Homo sapiens EOMES (Eomesodermin homolog)

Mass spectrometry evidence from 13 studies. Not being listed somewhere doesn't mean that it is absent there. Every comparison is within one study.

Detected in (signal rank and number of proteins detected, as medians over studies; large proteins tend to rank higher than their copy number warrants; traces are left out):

medulloblastoma — rank 2300 of 8200 (1 study)
medulloblastoma tumor — rank 2300 of 8300 (1 study)
1411H cells — rank 1300 of 2100 (1 study)
embryoid bodies — rank 3300 of 4700 (1 study)
SD-1 cells — rank 3600 of 5700 (1 study)
HEK293 cells — rank 4800 of 8700 (1 study)
MIA PaCa-2 cells — rank 4100 of 6100 (1 study)
iPSC-derived cardiomyocytes — rank 5400 of 8600 (2 studies, 3500 to 7400)

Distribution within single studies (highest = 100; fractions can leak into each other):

CCRF-SB cells 100, TALL-104 cells 63, MOLT-17 cells 47, MOLT-16 cells 42, down to MHH-CALL-2 cells 5

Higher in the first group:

day 4 of differentiation vs day 0 iPSCs, in human Ff-I01 iPSCs differentiated into hepatocyte-like cells in 2D culture: 27-fold (n=2)
day 7 of differentiation vs day 0 iPSCs, in human Ff-I01 iPSCs differentiated into hepatocyte-like cells in 2D culture: 11-fold (n=3)
day 9 of differentiation vs day 0 iPSCs, in human Ff-I01 iPSCs differentiated into hepatocyte-like cells in 2D culture: 2.9-fold (n=3)
day 11 of differentiation vs day 0 iPSCs, in human Ff-I01 iPSCs differentiated into hepatocyte-like cells in 2D culture: 2.3-fold (n=3)

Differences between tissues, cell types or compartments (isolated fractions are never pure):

MAIT cells vs non-MAIT CD3+ T cells, in FACS-sorted T cell populations from peripheral blood of healthy adult volunteers: 4-fold higher (n=3)
hSYN1::dTomato+ neurons vs SOX2::EGFP+ progenitors at day 60, in Homo sapiens: 4.2-fold lower (n=3)
hSYN1::dTomato+ neurons vs SOX2::EGFP+ progenitors at day 90, in Homo sapiens: 4.8-fold lower (n=3)
hSYN1::dTomato+ neurons vs SOX2::EGFP+ progenitors at day 120, in Homo sapiens: 3.9-fold lower (n=3)

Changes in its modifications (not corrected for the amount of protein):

K641 acetylation (O95936): MS-275 (3 µM, 24 h) vs untreated, in human HAP1 cells: 3-fold higher (n=3)
K641 acetylation (O95936): catalytically inactive HDAC2 transgene vs wild type, in human HAP1 cells: 2.1-fold higher (n=3)
K641 acetylation (O95936): HDAC2 knockout with catalytically inactive HDAC2 vs wild type, in human HAP1 cells: 2.6-fold higher (n=3)
K641 acetylation (O95936): HDAC3 knockout with catalytically inactive HDAC3 vs wild type, in human HAP1 cells: 2.3-fold higher (n=3)